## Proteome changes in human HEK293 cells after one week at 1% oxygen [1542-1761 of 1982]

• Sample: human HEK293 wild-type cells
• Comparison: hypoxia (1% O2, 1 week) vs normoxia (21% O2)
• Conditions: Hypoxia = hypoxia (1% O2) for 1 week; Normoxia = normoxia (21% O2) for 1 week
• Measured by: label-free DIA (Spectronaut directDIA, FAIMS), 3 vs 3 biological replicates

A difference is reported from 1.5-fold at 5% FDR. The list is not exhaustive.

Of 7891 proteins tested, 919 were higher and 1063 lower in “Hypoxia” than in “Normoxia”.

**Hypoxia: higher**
MIER2: 1.6×, 3/3 agree; SLC25A24: 1.6×, 3/3 agree; NOP56: 1.6×, 3/3 agree; MDH2: 1.6×, 3/3 agree; MCU: 1.6×, 3/3 agree; SUV39H2: 1.6×, 3/3 agree; FUCA1: 1.6×, 3/3 agree; KIAA1191: 1.6×, 3/3 agree; HSPB1: 1.6×, 3/3 agree; POR: 1.6×, 3/3 agree; EPHX1: 1.6×, 3/3 agree; ADAT3: 1.6×, 3/3 agree; YJU2: 1.6×, 3/3 agree; PLEC: 1.6×, 3/3 agree; SLC25A3: 1.6×, 3/3 agree.
PCNT: 1.6×, 3/3 agree; VAPA: 1.6×, 3/3 agree; PRR14: 1.6×, 3/3 agree; SLTM: 1.6×, 3/3 agree; MYH11: 1.6×, 3/3 agree; TRMT6: 1.6×, 3/3 agree; ATL3: 1.6×, 3/3 agree; CLK3: 1.6×, 3/3 agree; POMK: 1.6×, 3/3 agree; PTGES2: 1.6×, 3/3 agree; SDHC: 1.6×, 3/3 agree; LRRC8A: 1.6×, 3/3 agree; OTUD5: 1.6×, 3/3 agree; PURB: 1.6×, 3/3 agree; ZC3H4: 1.6×, 3/3 agree.
RBP7: 1.6×, 3/3 agree; OGFOD1: 1.6×, 3/3 agree; BAG3: 1.6×, 3/3 agree; TXNRD1: 1.6×, 3/3 agree; GALNS: 1.6×, 3/3 agree; MPST: 1.6×, 3/3 agree; RANBP1: 1.6×, 3/3 agree; RAB9A: 1.6×, 3/3 agree; SALL2: 1.6×, 3/3 agree; HCCS: 1.6×, 3/3 agree; RBM47: 1.6×, 3/3 agree; UTP23: 1.6×, 3/3 agree; CUSTOS: 1.6×, 3/3 agree; WRNIP1: 1.6×, 3/3 agree; NAPB: 1.6×, 3/3 agree.
TRMT2B: 1.6×, 3/3 agree; GPAT4: 1.6×, 3/3 agree; PRKCA: 1.6×, 3/3 agree; GGH: 1.6×, 3/3 agree; TMEM147: 1.6×, 3/3 agree; SLC25A6: 1.6×, 3/3 agree; POLG2: 1.6×, 3/3 agree; TMEM177: 1.6×, 3/3 agree; USP36: 1.6×, 3/3 agree; GBE1: 1.6×, 3/3 agree; TMUB2: 1.6×, 3/3 agree; YOD1: 1.6×, 3/3 agree; CLPP: 1.6×, 3/3 agree; NCR3LG1: 1.6×, 3/3 agree; NEFL: 1.6×, 3/3 agree.
FBXL12: 1.6×, 3/3 agree; ECH1: 1.6×, 3/3 agree; PISD: 1.6×, 3/3 agree; TEAD3: 1.6×, 3/3 agree; EAPP: 1.6×, 3/3 agree; ACO2: 1.6×, 3/3 agree; LAMTOR3: 1.6×, 3/3 agree; XPOT: 1.6×, 3/3 agree; CISD2: 1.6×, 3/3 agree; UXT: 1.6×, 3/3 agree; ZNF185: 1.6×, 3/3 agree; ATP6V0A2: 1.6×, 3/3 agree; ASB6: 1.6×, 3/3 agree; CD63: 1.6×, 3/3 agree; LYRM7: 1.6×, 3/3 agree.
ASAH1: 1.6×, 3/3 agree; PDSS1: 1.6×, 3/3 agree; BOLA3: 1.6×, 3/3 agree; RAB11FIP5: 1.6×, 3/3 agree; PHB2: 1.6×, 3/3 agree; DPCD: 1.6×, 3/3 agree; GRB7: 1.6×, 3/3 agree; RDH11: 1.6×, 3/3 agree; CAVIN1: 1.6×, 3/3 agree; PACC1: 1.6×, 3/3 agree; JPH1: 1.6×, 3/3 agree; GOT2: 1.6×, 3/3 agree; WDR74: 1.6×, 3/3 agree; NSUN2: 1.6×, 3/3 agree; PPCS: 1.6×, 3/3 agree.
AKAP17A: 1.6×, 3/3 agree; SLC17A5: 1.6×, 3/3 agree; PRPF38B: 1.6×, 3/3 agree; SPCS3: 1.6×, 3/3 agree; DGKD: 1.6×, 3/3 agree; STXBP2: 1.6×, 3/3 agree; ZNF420: 1.6×, 3/3 agree; IP6K1: 1.6×, 3/3 agree; CCDC9: 1.6×, 3/3 agree; HNRNPUL1: 1.6×, 3/3 agree; ZMAT5: 1.6×, 3/3 agree; LRRC4B: 1.6×, 3/3 agree; TP53RK: 1.6×, 3/3 agree; GGT1: 1.6×, 3/3 agree; OXSM: 1.6×, 3/3 agree.
ESRP2: 1.6×, 3/3 agree; GALC: 1.6×, 3/3 agree; DTYMK: 1.6×, 3/3 agree; DPH1: 1.6×, 3/3 agree; MTCH1: 1.5×, 3/3 agree.

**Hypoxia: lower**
PPM1H: 1.6×, 3/3 agree; RPS15: 1.6×, 3/3 agree; MTR: 1.6×, 3/3 agree; ARHGAP5: 1.6×, 3/3 agree; PDCL: 1.6×, 3/3 agree; DIP2A: 1.6×, 3/3 agree; IFNGR1: 1.6×, 3/3 agree; TUT4: 1.6×, 3/3 agree; ROR1: 1.6×, 3/3 agree; ZNF770: 1.6×, 3/3 agree; TFRC: 1.6×, 3/3 agree; SH3BGRL: 1.6×, 3/3 agree; HLA-F: 1.6×, 3/3 agree.
ZMYM4: 1.6×, 3/3 agree; USP42: 1.6×, 3/3 agree; WDR7: 1.6×, 3/3 agree; ITGB4: 1.6×, 3/3 agree; BLTP3B: 1.6×, 3/3 agree; NCAPD2: 1.6×, 3/3 agree; PRR3: 1.6×, 3/3 agree; GOLPH3: 1.6×, 3/3 agree; DENND6A: 1.6×, 3/3 agree; ARL2BP: 1.6×, 3/3 agree; GALNT16: 1.6×, 2/2 agree; ERICH5: 1.6×, 3/3 agree; MBTD1: 1.6×, 3/3 agree.
OPTN: 1.6×, 3/3 agree; AAGAB: 1.6×, 3/3 agree; ZFYVE9: 1.6×, 3/3 agree; PHACTR2: 1.6×, 3/3 agree; LRP6: 1.6×, 3/3 agree; TBCA: 1.6×, 3/3 agree; SPATS2L: 1.6×, 3/3 agree; NEDD8: 1.6×, 3/3 agree; TGOLN2: 1.6×, 3/3 agree; CEP290: 1.6×, 3/3 agree; MAN2A1: 1.6×, 3/3 agree; MOXD1: 1.6×, 3/3 agree; TFAP2C: 1.6×, 3/3 agree.
PLOD1: 1.6×, 3/3 agree; FAM219A: 1.6×, 3/3 agree; TMEM102: 1.6×, 3/3 agree; SPAG7: 1.6×, 3/3 agree; CRIM1: 1.6×, 3/3 agree; GPR50: 1.6×, 3/3 agree; RUFY3: 1.6×, 3/3 agree; NUCB2: 1.6×, 3/3 agree; AKAP13: 1.6×, 3/3 agree; DNAJB14: 1.6×, 3/3 agree; EBF3: 1.6×, 3/3 agree; CTNNAL1: 1.6×, 3/3 agree; DOCK11: 1.6×, 3/3 agree.
SLC16A10: 1.6×, 3/3 agree; ATF7: 1.6×, 3/3 agree; FIGNL1: 1.6×, 3/3 agree; EFHD1: 1.6×, 3/3 agree; NR2C1: 1.6×, 3/3 agree; ZC3H3: 1.6×, 2/2 agree; RNF169: 1.6×, 3/3 agree; SLC23A2: 1.6×, 3/3 agree; RAP1GDS1: 1.6×, 3/3 agree; PLCG1: 1.6×, 3/3 agree; UBE4B: 1.6×, 3/3 agree; PDE5A: 1.6×, 3/3 agree; FAM111B: 1.6×, 3/3 agree.
TXNDC9: 1.6×, 3/3 agree; NENF: 1.6×, 3/3 agree; RAB28: 1.6×, 3/3 agree; PCYT2: 1.6×, 3/3 agree; RPS19: 1.6×, 3/3 agree; BAZ2A: 1.6×, 3/3 agree; THUMPD3: 1.6×, 3/3 agree; GCC1: 1.6×, 3/3 agree; RUNDC1: 1.6×, 3/3 agree; ADAMTS1: 1.6×, 3/3 agree; CASP6: 1.6×, 3/3 agree; CST3: 1.6×, 3/3 agree; ISYNA1: 1.6×, 3/3 agree.
IFITM3: 1.6×, 3/3 agree; L3MBTL3: 1.6×, 3/3 agree; RBM45: 1.6×, 3/3 agree; PLXNA2: 1.6×, 3/3 agree; MIB2: 1.6×, 3/3 agree; CLSPN: 1.6×, 3/3 agree; GRN: 1.6×, 3/3 agree; CYP4X1: 1.6×, 3/3 agree; R3HDM2: 1.6×, 3/3 agree; SSBP2: 1.6×, 3/3 agree; ROCK1: 1.6×, 3/3 agree; ANKIB1: 1.6×, 3/3 agree; MAN2A2: 1.6×, 3/3 agree.
C1orf159: 1.6×, 3/3 agree; ELMO2: 1.6×, 3/3 agree; COX5B: 1.6×, 3/3 agree; FMNL3: 1.6×, 3/3 agree; AFTPH: 1.6×, 3/3 agree; CARMIL1: 1.6×, 3/3 agree; MAN1B1: 1.6×, 3/3 agree; AP5S1: 1.6×, 3/3 agree; SYNRG: 1.6×, 2/2 agree; NOA1: 1.6×, 3/3 agree; MTMR2: 1.6×, 3/3 agree; CHEK1: 1.6×, 3/3 agree; SLC5A3: 1.6×, 3/3 agree.
GEN1: 1.6×, 2/2 agree; PCDH9: 1.6×, 3/3 agree; ARF5: 1.6×, 3/3 agree; TM9SF2: 1.6×, 3/3 agree; ACE: 1.6×, 2/2 agree; C11orf98: 1.6×, 3/3 agree.